## Rattus norvegicus Samd1 (Sterile alpha motif domain containing 1)

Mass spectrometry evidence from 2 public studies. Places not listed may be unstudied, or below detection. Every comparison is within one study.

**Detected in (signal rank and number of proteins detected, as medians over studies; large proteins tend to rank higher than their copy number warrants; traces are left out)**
• INS-1E cells	rank 6600 of 10000 (1 study)

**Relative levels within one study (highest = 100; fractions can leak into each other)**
• fractions of INS-1E cells: nucleus 100, membranes 36, whole 16, cytoplasm 3

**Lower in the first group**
• 3 days of differentiation vs undifferentiated myoblasts, in membrane-enriched fraction of rat L6 myoblast cell line differentiated into myotubes: 1.4-fold (n=3)
• 7-day myotubes vs undifferentiated myoblasts, in membrane-enriched fraction of rat L6 myoblast cell line differentiated into myotubes: 1.6-fold (n=3)

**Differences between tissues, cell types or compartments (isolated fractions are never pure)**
• membrane fraction vs total lysate, in Rattus norvegicus INS-1E cells: 1.7-fold higher (n=3)
• nucleus vs total lysate, in Rattus norvegicus INS-1E cells: 5.6-fold higher (n=3)